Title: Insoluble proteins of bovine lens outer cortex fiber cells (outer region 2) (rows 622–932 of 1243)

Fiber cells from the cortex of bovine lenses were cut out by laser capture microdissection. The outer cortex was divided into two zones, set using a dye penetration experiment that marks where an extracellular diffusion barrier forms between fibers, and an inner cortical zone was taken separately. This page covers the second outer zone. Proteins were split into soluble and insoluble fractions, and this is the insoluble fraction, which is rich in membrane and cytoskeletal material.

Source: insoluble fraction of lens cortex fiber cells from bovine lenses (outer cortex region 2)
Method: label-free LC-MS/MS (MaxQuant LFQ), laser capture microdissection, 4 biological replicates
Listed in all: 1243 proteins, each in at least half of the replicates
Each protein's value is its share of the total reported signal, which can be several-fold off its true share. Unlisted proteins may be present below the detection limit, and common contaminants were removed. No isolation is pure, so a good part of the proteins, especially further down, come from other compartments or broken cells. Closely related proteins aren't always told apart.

622. ABCE1 protein (ABCE1) [A4IFE6]	22 ppm
623. RNA transcription, translation and transport factor protein (RTRAF) [Q3T0S7]	22 ppm
624. Ubiquitin conjugating enzyme E2 O (UBE2O) [F1N3I3]	22 ppm
625. Myomesin 2 (MYOM2) [E1BF23]	22 ppm
626. Major prion protein (PRNP) [P10279]	22 ppm
627. APPL1 protein (APPL1) [A5PKI0]	22 ppm
628. Ubiquitinyl hydrolase 1 (USP9X) [G5E630]	22 ppm
629. Large ribosomal subunit protein eL31 (RPL31) [Q56JX3]	22 ppm
630. Vacuolar protein sorting-associated protein VTA1 homolog (VTA1) [Q32L63]	22 ppm
631. Ras-related protein Rab-1B (RAB1B) [Q2HJH2]	22 ppm
632. Geranylgeranyl transferase type-2 subunit alpha (RABGGTA) [Q5EA80]	21 ppm
633. Nucleoside diphosphate kinase B (NME2) [Q3T0Q4]	21 ppm
634. Cytochrome b-c1 complex subunit 9 (UQCR10) [P00130]	21 ppm
635. Rho GDP-dissociation inhibitor 1 (ARHGDIA) [P19803]	21 ppm
636. COP9 signalosome complex subunit 3 (COPS3) [A6H7B5]	21 ppm
637. GIPC PDZ domain containing family member 1 (GIPC1) [E1BJQ7]	21 ppm
638. Coatomer subunit beta (COPB1) [A0JN39]	21 ppm
639. 1-acyl-sn-glycerol-3-phosphate acyltransferase alpha (AGPAT1) [Q95JH2]	21 ppm
640. ATP synthase F(0) complex subunit g, mitochondrial (ATP5MG) [Q28852]	21 ppm
641. Sirtuin 2 (SIRT2) [F6QK60]	21 ppm
642. Importin 8 (IPO8) [E1B8Q9]	21 ppm
643. TRIM3 protein (TRIM3) [A7MB36]	21 ppm
644. Phosphatidylinositol transfer protein alpha isoform (PITPNA) [Q2HJ54]	21 ppm
645. HECT and RLD domain containing E3 ubiquitin protein ligase 4 (HERC4) [E1BAV2]	21 ppm
646. Large ribosomal subunit protein eL24 (RPL24) [Q862I1]	21 ppm
647. Vacuolar protein-sorting-associated protein 25 (VPS25) [Q5E9A6]	20 ppm
648. Large ribosomal subunit protein eL27 (RPL27) [P61356]	20 ppm
649. BCL2 like 13 (BCL2L13) [F1MNK0]	20 ppm
650. Large ribosomal subunit protein eL38 (RPL38) [Q32PB9]	20 ppm
651. Uncharacterized protein (MXRA7) [A0A3Q1MG99]	20 ppm
652. Unconventional myosin-Ic (MYO1C) [Q27966]	20 ppm
653. Heterogeneous nuclear ribonucleoprotein U (HNRNPU) [A2VDN7]	20 ppm
654. Nucleosome assembly protein 1-like 1 (NAP1L1) [A6H767]	20 ppm
655. N-chimaerin (CHN1) [Q17QN0]	20 ppm
656. ATP synthase F(0) complex subunit 8 (MT-ATP8) [P03929]	20 ppm
657. Zyxin (ZYX) [Q08DQ6]	20 ppm
658. Coronin (CORO2B) [A0A3Q1MRD3]	20 ppm
659. Small ribosomal subunit protein uS12 (RPS23) [Q3T199]	20 ppm
660. Serine/threonine-protein kinase N1 (PKN1) [A1A4I4]	20 ppm
661. HRas proto-oncogene, GTPase (HRAS) [A0A3Q1LKB7]	20 ppm
662. Ubiquitin-conjugating enzyme E2 K (UBE2K) [P61085]	20 ppm
663. EFR3 homolog A (EFR3A) [F1MLD7]	20 ppm
664. Cold-inducible RNA-binding protein (CIRBP) [Q3SZN4]	19 ppm
665. Interferon-induced protein with tetratricopeptide repeats 5 (IFIT5) [Q17QZ9]	19 ppm
666. Phosphatidate cytidylyltransferase 2 (CDS2) [A0JNC1]	19 ppm
667. 26S proteasome non-ATPase regulatory subunit 12 (PSMD12) [Q2KJ25]	19 ppm
668. Phosphoacetylglucosamine mutase (PGM3) [A0A3Q1LP83]	19 ppm
669. G protein-coupled receptor class C group 5 member B (GPRC5B) [Q1JPD9]	19 ppm
670. Arf-GAP domain and FG repeat-containing protein 1 (AGFG1) [Q2TA45]	19 ppm
671. ADP/ATP translocase 1 (SLC25A4) [P02722]	18 ppm
672. Adipogenesis regulatory factor (ADIRF) [A0A3Q1LUU1]	18 ppm
673. Thioredoxin-related transmembrane protein 1 (TMX1) [Q0Z7W6]	18 ppm
674. N-alpha-acetyltransferase 15, NatA auxiliary subunit (NAA15) [F1N4V5]	18 ppm
675. Aspartate aminotransferase, cytoplasmic (GOT1) [P33097]	18 ppm
676. Heat shock protein 105 kDa (HSPH1) [Q0IIM3]	18 ppm
677. Eukaryotic translation initiation factor 4E (EIF4E) [Q9N0T5]	18 ppm
678. Prenylcysteine oxidase 1-like (PCYOX1L) [Q0P5H1]	18 ppm
679. Large ribosomal subunit protein eL18 (RPL18) [Q5E973]	18 ppm
680. G3BP stress granule assembly factor 2 (G3BP2) [A0A3Q1MHI5]	18 ppm
681. 1-acylglycerol-3-phosphate O-acyltransferase 3 (AGPAT3) [G5E5P6]	18 ppm
682. Ras-related protein Rab-5C (RAB5C) [Q58DS9]	18 ppm
683. Tubulin-folding cofactor B (TBCB) [Q5E951]	18 ppm
684. Heterogeneous nuclear ribonucleoprotein D (HNRNPD) [A0A3Q1M8I4]	18 ppm
685. NRAS protein (NRAS) [A5D7R9]	18 ppm
686. Fatty acid synthase (FASN) [Q71SP7]	18 ppm
687. BCL2-associated athanogene 6 (BAG6) [F1MY28]	17 ppm
688. Aldo-keto reductase family 1 member A1 (AKR1A1) [Q3ZCJ2]	17 ppm
689. Protein pelota homolog (PELO) [Q58DV0]	17 ppm
690. Cysteine and histidine-rich domain-containing protein 1 (CHORDC1) [Q29RL2]	17 ppm
691. Oxaloacetate tautomerase FAHD1, mitochondrial (FAHD1) [Q2HJ98]	17 ppm
692. TFG protein (TFG) [Q3SX36]	17 ppm
693. Aldo_ket_red domain-containing protein (AKR7A2) [F1MZC0]	17 ppm
694. Ras GTPase-activating protein-binding protein 1 (G3BP1) [Q32LC7]	17 ppm
695. Ubiquitinyl hydrolase 1 (OTUD7B) [E1B9S7]	17 ppm
696. V-type proton ATPase subunit B, brain isoform (ATP6V1B2) [P31408]	17 ppm
697. Glutathione peroxidase 1 (GPX1) [P00435]	17 ppm
698. Eukaryotic translation initiation factor 3 subunit M (EIF3M) [Q3T148]	17 ppm
699. Ras-related protein Rab-8A (RAB8A) [A4FV54]	17 ppm
700. Methyl-CpG-binding protein 2 (MECP2) [G3MYE7]	17 ppm
701. PLAA protein (PLAA) [A7Z055]	16 ppm
702. Ciliary neurotrophic factor (CNTF) [E1BFH9]	16 ppm
703. Uncharacterized protein (NEGR1) [A0A3Q1MKY1]	16 ppm
704. Kinesin light chain (KLC1) [A6H7H2]	16 ppm
705. Large ribosomal subunit protein uL16 (RPL10/RPL10L) [Q9XSI3]	16 ppm
706. Serum paraoxonase/arylesterase 2 (PON2) [Q58DS7]	16 ppm
707. 4-phosphopantetheinyl transferase (AASDHPPT) [F1MS62]	16 ppm
708. Copper transport protein ATOX1 (ATOX1) [Q3T0E0]	16 ppm
709. Tubulin-specific chaperone E (TBCE) [Q32KS0]	16 ppm
710. Protein-tyrosine-phosphatase (PTPRU) [F1MD22]	16 ppm
711. G protein subunit alpha 13 (GNA13) [G5E6P3]	16 ppm
712. Adenosine 5'-monophosphoramidase HINT1 (HINT1) [P62958]	16 ppm
713. ATP-dependent RNA helicase DHX30 (DHX30) [Q2NKY8]	16 ppm
714. Kinesin family member 1A (KIF1A) [A0A3Q1NDJ2]	16 ppm
715. Malignant T-cell-amplified sequence 1 (MCTS1) [Q2KIE4]	16 ppm
716. Translocase of outer mitochondrial membrane 70 (TOMM70) [Q08E34]	16 ppm
717. ADAM metallopeptidase domain 9 (ADAM9) [A0A3Q1M4H2]	16 ppm
718. Hypoxanthine-guanine phosphoribosyltransferase (HPRT1) [Q3SZ18]	16 ppm
719. IST1 homolog (IST1) [Q3ZBV1]	16 ppm
720. PDGFA associated protein 1 (PDAP1) [F1MNS8]	16 ppm
721. Mitogen-activated protein kinase kinase 2 (MAP2K2) [A0A3S5ZPX3]	16 ppm
722. Cytochrome c oxidase subunit 6C (COX6C) [P04038]	16 ppm
723. G protein pathway suppressor 1 (GPS1) [A0A3Q1ME43]	16 ppm
724. Gamma-crystallin C (CRYGC) [Q28088]	16 ppm
725. Serine--tRNA ligase, cytoplasmic (SARS1) [Q9GMB8]	16 ppm
726. ADP-ribosylation factor-like protein 8B (ARL8B) [Q2KI07]	16 ppm
727. Cullin 4A (CUL4A) [A0A3Q1MNL1]	16 ppm
728. Signal recognition particle subunit SRP72 (SRP72) [E1BB38]	16 ppm
729. Non-specific serine/threonine protein kinase (CDC42BPB) [E1BP72]	15 ppm
730. Dolichyl-diphosphooligosaccharide--protein glycosyltransferase 48 kDa subunit (DDOST) [A6QPY0]	15 ppm
731. Programmed cell death protein 5 (PDCD5) [Q2HJH9]	15 ppm
732. Farnesyl pyrophosphate synthase (FDPS) [Q8WMY2]	15 ppm
733. Tubulin beta-6 chain (TUBB6) [Q2HJ81]	15 ppm
734. Calcium-binding protein 39 (CAB39) [Q29RI6]	15 ppm
735. Rap1 GTPase-GDP dissociation stimulator 1 (RAP1GDS1) [Q04173]	15 ppm
736. Dynamin GTPase (DNM3) [A0A3Q1MIC9]	15 ppm
737. Solute carrier family 25 member 13 (SLC25A13) [A0A3Q1LHX4]	15 ppm
738. Stearoyl-CoA desaturase (SCD) [Q9TT94]	15 ppm
739. Peptidyl-prolyl cis-trans isomerase B (PPIB) [P80311]	15 ppm
740. Oxysterol-binding protein (OSBP) [E1BPW1]	15 ppm
741. FERM, ARH/RhoGEF and pleckstrin domain protein 1 (FARP1) [F1MFC6]	15 ppm
742. Sidekick cell adhesion molecule 1 (SDK1) [F1MFI5]	15 ppm
743. Haloacid dehalogenase-like hydrolase domain-containing protein 2 (HDHD2) [Q3ZCH9]	15 ppm
744. Methylsterol monooxygenase 1 (MSMO1) [A6H7G3]	15 ppm
745. RAB12 protein (RAB12) [A6QPX8]	15 ppm
746. Syntaxin-18 (STX18) [A5PJR7]	15 ppm
747. Carbonic anhydrase 14 (CA14) [A0A3Q1MI50]	15 ppm
748. Probable E3 ubiquitin-protein ligase makorin-2 (MKRN2) [F6QQR5]	15 ppm
749. AP-2 complex subunit sigma (AP2S1) [Q17QC5]	15 ppm
750. Dihydropteridine reductase (QDPR) [Q3T0Z7]	14 ppm
751. Hsp90 co-chaperone Cdc37 (CDC37) [Q5EAC6]	14 ppm
752. RNA-binding protein FUS (FUS) [Q28009]	14 ppm
753. Transmembrane protein 245 (TMEM245) [E1BD52]	14 ppm
754. Transmembrane protein 43 (TMEM43) [A0A3Q1M1M5]	14 ppm
755. LRRC20 protein (LRRC20) [A6QLD3]	14 ppm
756. Misshapen like kinase 1 (MINK1) [A0A3Q1LTG4]	14 ppm
757. Elongation factor 1-delta (EEF1D) [A5D989]	14 ppm
758. Calponin-3 (CNN3) [Q32L92]	14 ppm
759. Septin-2 (SEPTIN2) [Q2NKY7]	14 ppm
760. Mitochondrial fission 1 protein (FIS1) [Q3T0I5]	14 ppm
761. Large ribosomal subunit protein eL33 (RPL35A) [Q56JY1]	14 ppm
762. Protein kinase C and casein kinase substrate in neurons 2 (PACSIN2) [Q1RMR9]	14 ppm
763. Large ribosomal subunit protein eL14 (RPL14) [Q3T0U2]	14 ppm
764. Glucose-6-phosphate 1-dehydrogenase (G6PD) [A0A3Q1MM55]	13 ppm
765. Dynein light intermediate chain (DYNC1LI2) [F1MBQ0]	13 ppm
766. Inactive hydroxysteroid dehydrogenase-like protein 1 (HSDL1) [A5PJF6]	13 ppm
767. Pterin-4-alpha-carbinolamine dehydratase (PCBD1) [Q3ZBD3]	13 ppm
768. Pleckstrin homology domain-containing family A member 2 (PLEKHA2) [Q3ZBA3]	13 ppm
769. Large ribosomal subunit protein uL23 (RPL23A) [Q24JY1]	13 ppm
770. RNA helicase (DDX6) [E1BDM8]	13 ppm
771. Baculoviral IAP repeat containing 7 (BIRC7) [E1BB31]	13 ppm
772. F-actin-capping protein subunit alpha-1 (CAPZA1) [A4FUA8]	13 ppm
773. Leukocyte elastase inhibitor (SERPINB1/SERPINB8/SERPINB6) [Q1JPB0]	13 ppm
774. Adipocyte plasma membrane-associated protein (APMAP) [Q3T0E5]	13 ppm
775. Glycerol-3-phosphate dehydrogenase (GPD1L) [A6QQR7]	13 ppm
776. Platelet-activating factor acetylhydrolase IB subunit beta (PAFAH1B1) [P43033]	13 ppm
777. Ubiquitin-conjugating enzyme E2 variant 1 (UBE2V1) [Q3SZ52]	13 ppm
778. Uncharacterized protein (DCC) [A0A3Q1MC37]	13 ppm
779. Large ribosomal subunit protein eL20 (RPL18A) [Q3T003]	13 ppm
780. Purine rich element binding protein A (PURA) [E1BMW9]	13 ppm
781. Transmembrane p24 trafficking protein 4 (TMED4) [F1N6C2]	13 ppm
782. ATP synthase peripheral stalk subunit d, mitochondrial (ATP5PD) [P13620]	13 ppm
783. Glucosidase II alpha subunit (GANAB) [F1N6Y1]	12 ppm
784. Inactive ADP-ribosyltransferase ARH2 (ADPRHL1) [Q3ZBM1]	12 ppm
785. Cytochrome c1, heme protein, mitochondrial (CYC1) [P00125]	12 ppm
786. Cytochrome b-c1 complex subunit 8 (UQCRQ) [P13271]	12 ppm
787. 3-oxo-5-alpha-steroid 4-dehydrogenase (SRD5A2) [E1BJY8]	12 ppm
788. Non-POU domain containing octamer binding (NONO) [Q2KJ42]	12 ppm
789. Stress-induced-phosphoprotein 1 (STIP1) [Q3ZBZ8]	12 ppm
790. COP9 signalosome subunit 5 (COPS5) [F1MBP8]	12 ppm
791. Myosin binding protein C2 (MYBPC2) [A0A3Q1LQC6]	12 ppm
792. Uncharacterized protein (A0A3Q1N173)	12 ppm
793. Syntaxin 2 (STX2) [F1MNQ8]	12 ppm
794. TIP41-like protein (TIPRL) [A0A3Q1MI24]	12 ppm
795. Tricarboxylate transport protein, mitochondrial (SLC25A1) [P79110]	12 ppm
796. Kinesin-like protein (KIF5B) [A0A3Q1MXL6]	12 ppm
797. Small ribosomal subunit protein eS12 (RPS12) [Q76I81]	12 ppm
798. Acetyl-CoA acetyltransferase 2 (ACAT2) [Q17QI3]	12 ppm
799. Large ribosomal subunit protein uL24 (RPL26) [P61257]	11 ppm
800. Tubulin tyrosine ligase like 12 (TTLL12) [Q08E58]	11 ppm
801. V-type proton ATPase subunit D (ATP6V1D) [P39942]	11 ppm
802. Importin 11 (IPO11) [E1BEW3]	11 ppm
803. Charged multivesicular body protein 2A (CHMP2A) [Q3T0U5]	11 ppm
804. E3 ubiquitin-protein ligase ARIH1 (ARIH1) [A2VEA3]	11 ppm
805. F-actin-capping protein subunit beta (CAPZB) [P79136]	11 ppm
806. Secretory carrier-associated membrane protein (SCAMP1) [Q3T0D2]	11 ppm
807. Solute carrier family 7 member 5 (SLC7A5) [A0A3Q1NNN2]	11 ppm
808. Nuclear receptor binding protein 1 (NRBP1) [Q08DY5]	11 ppm
809. Proteasome inhibitor PI31 subunit (PSMF1) [Q3SX30]	11 ppm
810. GTP-binding protein Rheb (RHEB) [Q56JV3]	11 ppm
811. Eukaryotic initiation factor 4A-III (EIF4A3) [Q2NL22]	11 ppm
812. Vacuolar protein sorting-associated protein 4B (VPS4B) [Q0VD48]	11 ppm
813. Translin (TSN) [Q08DM8]	11 ppm
814. COP9 signalosome subunit 7A (COPS7A) [F6QE33]	11 ppm
815. NudC domain containing 3 (NUDCD3) [Q24K01]	11 ppm
816. Glyoxalase domain-containing protein 4 (GLOD4) [A7MBI6]	11 ppm
817. Ran GTPase activating protein 1 (RANGAP1) [F1MFD5]	11 ppm
818. Histidine--tRNA ligase, cytoplasmic (HARS1) [Q2KI84]	11 ppm
819. Electron transfer flavoprotein-ubiquinone oxidoreductase, mitochondrial (ETFDH) [Q2KIG0]	11 ppm
820. Protein cereblon (CRBN) [Q0P564]	11 ppm
821. Adenine phosphoribosyltransferase (APRT) [Q56JW4]	11 ppm
822. Peptidyl-tRNA hydrolase 2, mitochondrial (PTRH2) [Q3ZBL5]	11 ppm
823. Neurexophilin and PC-esterase domain family member 2 (NXPE2) [A0A3Q1NJ96]	10 ppm
824. Sorting nexin-3 (SNX3) [Q1RMH8]	10 ppm
825. Transportin-1 (TNPO1) [Q3SYU7]	10 ppm
826. CUL2 protein (CUL2) [Q08DE9]	10 ppm
827. Endoplasmin (HSP90B1) [Q95M18]	10 ppm
828. AHA1, activator of heat shock 90kDa protein ATPase homolog 1 (Yeast) (AHSA1) [Q3T0G3]	10 ppm
829. Thioredoxin domain-containing protein 9 (TXNDC9) [O18883]	10 ppm
830. Uncharacterized protein (PARD3B) [F1MI33]	10 ppm
831. Retinol dehydrogenase 14 (RDH14) [Q17QW3]	10 ppm
832. TBC1 domain family member 17 (TBC1D17) [F1N196]	10 ppm
833. Large ribosomal subunit protein uL29 (RPL35) [Q3MHM7]	10 ppm
834. Small ribosomal subunit protein uS2 (RPSA) [P26452]	10 ppm
835. MGC159500 protein (PITHD1) [A5PK88]	10 ppm
836. WD repeat and FYVE domain-containing protein 1 (WDFY1) [Q2KIY3]	10 ppm
837. Sodium/potassium-transporting ATPase subunit alpha-1 (ATP1A1) [Q08DA1]	10 ppm
838. Large ribosomal subunit protein eL15 (RPL15) [Q5EAD6]	10 ppm
839. Glutamate dehydrogenase 1, mitochondrial (GLUD1) [P00366]	10 ppm
840. Phosphopantothenoylcysteine synthetase (PPCS) [A0A3S5ZP75]	10 ppm
841. Uncharacterized protein (RPL22) [A0A3Q1LR67]	9.9 ppm
842. Focadhesin (FOCAD) [A0A3Q1MN26]	9.9 ppm
843. Large ribosomal subunit protein eL19 (RPL19) [Q3T0W9]	9.9 ppm
844. Syntaxin-binding protein 1 (STXBP1) [P61763]	9.9 ppm
845. Metadherin (MTDH) [A0A3Q1MQI0]	9.9 ppm
846. SEC7 domain-containing protein (GBF1) [E1BMC4]	9.7 ppm
847. Ribonucleoside-diphosphate reductase (RRM1) [F1MSF1]	9.7 ppm
848. Glutamine--fructose-6-phosphate transaminase (isomerizing) (GFPT1) [F1MZY2]	9.6 ppm
849. Dolichyl-diphosphooligosaccharide--protein glycosyltransferase subunit 2 (RPN2) [Q3SZI6]	9.6 ppm
850. AP complex subunit beta (AP1B1) [A0A3Q1M481]	9.5 ppm
851. Deoxyribonuclease-1-like 1 (DNASE1L1) [Q2QDE9]	9.4 ppm
852. Uncharacterized protein (GOSR2) [A0A3Q1NDZ1]	9.4 ppm
853. 60 kDa heat shock protein, mitochondrial (HSPD1) [P31081]	9.4 ppm
854. Basigin (BSG) [F6RFP6]	9.4 ppm
855. Small ribosomal subunit protein eS27-like (RPS27L) [Q3T0B7]	9.3 ppm
856. Phosphatidylinositol binding clathrin assembly protein (PICALM) [A0A3Q1NKA6]	9.3 ppm
857. AP2-associated protein kinase 1 (AAK1) [F1MH24]	9.3 ppm
858. Exportin 7 (XPO7) [G3N1J2]	9.2 ppm
859. Tyrosine-protein kinase Fyn (FYN) [A0JNB0]	9.2 ppm
860. Large ribosomal subunit protein uL22 (RPL17) [Q3T025]	9.2 ppm
861. Erythrocyte membrane protein band 4.1 like 3 (EPB41L3) [E1B7S3]	9.2 ppm
862. V-type proton ATPase subunit H (ATP6V1H) [O46563]	9.2 ppm
863. GDP-4-keto-6-deoxy-D-mannose-3,5-epimerase-4-reductase (GFUS) [A0A3Q1M2A1]	9.2 ppm
864. Immunoglobulin superfamily member 9 (IGSF9) [A0A3Q1MPR4]	9.2 ppm
865. CENP-V/GFA domain-containing protein (CENPV) [G3N1U1]	9.2 ppm
866. Coiled-coil domain-containing protein 124 (CCDC124) [Q2TBV6]	9 ppm
867. Small ribosomal subunit protein eS24 (RPS24) [Q56JU9]	9 ppm
868. Ubiquitin carboxyl-terminal hydrolase 10 (USP10) [A5PJS6]	9 ppm
869. cAMP-dependent protein kinase catalytic subunit beta (PRKACB) [P05131]	9 ppm
870. MTCH1 protein (MTCH1) [A7YY65]	8.9 ppm
871. Coronin (CORO1C) [A2VDN8]	8.9 ppm
872. EMAP like 4 (EML4) [F1N1R8]	8.8 ppm
873. EH domain containing 4 (EHD4) [E1BJV0]	8.8 ppm
874. Signal recognition particle subunit SRP54 (SRP54) [Q2T9U1]	8.7 ppm
875. C-1-tetrahydrofolate synthase, cytoplasmic (MTHFD1) [A4FUD0]	8.7 ppm
876. Coatomer subunit delta (ARCN1) [P53619]	8.7 ppm
877. Dolichol-phosphate mannosyltransferase subunit 1 (DPM1) [Q1JQ93]	8.7 ppm
878. Serine/threonine-protein phosphatase PP1-beta catalytic subunit (PPP1CB/PPP1CC/PPP1CA) [Q3SWW9]	8.6 ppm
879. Importin subunit alpha-7 (KPNA6) [Q0V7M0]	8.6 ppm
880. L-lactate dehydrogenase A chain (LDHA) [P19858]	8.5 ppm
881. EBP cholestenol delta-isomerase (EBP) [Q3ZBT8]	8.5 ppm
882. Argininosuccinate lyase (ASL) [Q3SZJ0]	8.5 ppm
883. MRAS protein (MRAS) [A5D7L6]	8.4 ppm
884. GOLD domain-containing protein (TMED2) [A0A3Q1MFR6]	8.4 ppm
885. MMS19 nucleotide excision repair protein homolog (MMS19) [E1BP36]	8.4 ppm
886. Hyaluronan binding protein 4 (HABP4) [F6RT22]	8.4 ppm
887. Septin-8 (SEPTIN8) [Q0VCP4]	8.3 ppm
888. Phosphoserine aminotransferase (PSAT1) [A0A3S5ZPF7]	8.3 ppm
889. Purine rich element binding protein B (PURB) [A0A3Q1MCZ1]	8.2 ppm
890. Protein canopy homolog 4 (CNPY4) [Q3SWX1]	8.2 ppm
891. Small COPII coat GTPase SAR1B (SAR1B) [Q3T0T7]	8.2 ppm
892. Lactoylglutathione lyase (GLO1) [A4FUZ1]	8.2 ppm
893. LMAN2 protein (LMAN2) [A6QP36]	8.1 ppm
894. Ubiquitin carboxyl-terminal hydrolase isozyme L3 (UCHL3) [Q2TBG8]	8.1 ppm
895. Nuclear mitotic apparatus protein 1 (NUMA1) [F1N7I5]	8.1 ppm
896. Lectin, mannose binding 1 (LMAN1) [A0A3Q1MSA1]	8.1 ppm
897. Glutamyl-tRNA synthetase (EPRS1) [A0A3Q1MKR2]	8.1 ppm
898. Peroxiredoxin-5, mitochondrial (PRDX5) [Q9BGI1]	8 ppm
899. RuvB-like helicase (RUVBL1) [A7MBG8]	8 ppm
900. FLII actin remodeling protein (FLII) [F1N365]	8 ppm
901. Large ribosomal subunit protein eL30 (RPL30) [Q3T0D5]	8 ppm
902. AP-1 complex subunit gamma (AP1G1) [A0A3Q1M952]	8 ppm
903. Core histone macro-H2A (MACROH2A1) [Q2HJ65]	7.9 ppm
904. Solute carrier family 24 member 2 (SLC24A2) [E1BM98]	7.9 ppm
905. Annexin (ANXA5) [F6QVC9]	7.9 ppm
906. Sideroflexin-1 (SFXN1) [Q5E9M8]	7.9 ppm
907. Signal recognition particle subunit SRP68 (SRP68) [F6RAC6]	7.9 ppm
908. Ras-related protein Rab-8B (RAB8B) [Q2HJI8]	7.8 ppm
909. Elongation factor 1-alpha 2 (EEF1A2) [Q32PH8]	7.8 ppm
910. Signal recognition particle receptor subunit beta (SRPRB) [F1MLG1]	7.7 ppm
911. Saccharopine dehydrogenase-like oxidoreductase (SCCPDH) [Q3T067]	7.6 ppm
912. BRO1 domain- and CAAX motif-containing protein (BROX) [F1MU85]	7.6 ppm
913. Eukaryotic translation initiation factor 3 subunit B (EIF3B) [A7MB16]	7.6 ppm
914. Prenylcysteine oxidase 1 (PCYOX1) [F1N2K1]	7.6 ppm
915. Basic leucine zipper and W2 domains 1 (BZW1) [F1MZK4]	7.6 ppm
916. Testis associated actin remodelling kinase 2 (TESK2) [F1N4J5]	7.6 ppm
917. Delta-like protein (JAG1) [E1BDN7]	7.5 ppm
918. Aspartyl aminopeptidase (DNPEP) [Q2HJH1]	7.5 ppm
919. Cofilin-2 (CFL2) [Q148F1]	7.5 ppm
920. Eukaryotic translation initiation factor 3 subunit H (EIF3H) [Q56JZ5]	7.4 ppm
921. Protein phosphatase 1 regulatory subunit 7 (PPP1R7) [Q3T0W4]	7.4 ppm
922. Disco interacting protein 2 homolog A (DIP2A) [A0A3Q1NMY7]	7.4 ppm
923. DnaJ homolog subfamily A member 2 (DNAJA2) [Q2HJ94]	7.4 ppm
924. Protein disulfide-isomerase A4 (PDIA4) [Q29RV1]	7.3 ppm
925. Eukaryotic translation initiation factor 6 (EIF6) [Q9TU47]	7.3 ppm
926. DnaJ homolog subfamily A member 1 (DNAJA1) [Q5E954]	7.3 ppm
927. MICOS complex subunit MIC60 (IMMT) [A0A3Q1MFE4]	7.3 ppm
928. SERPINE1 mRNA binding protein 1 (SERBP1) [A1L5B7]	7.2 ppm
929. Protein MEMO1 (MEMO1) [Q2HJH7]	7.1 ppm
930. Heterogeneous nuclear ribonucleoprotein L (HNRNPL) [E1BIB4]	7.1 ppm
931. Mannose-1-phosphate guanylyltransferase catalytic subunit beta (GMPPB) [Q2YDJ9]	7.1 ppm
932. NAD(P)H-hydrate epimerase (NAXE) [Q6QRN6]	7 ppm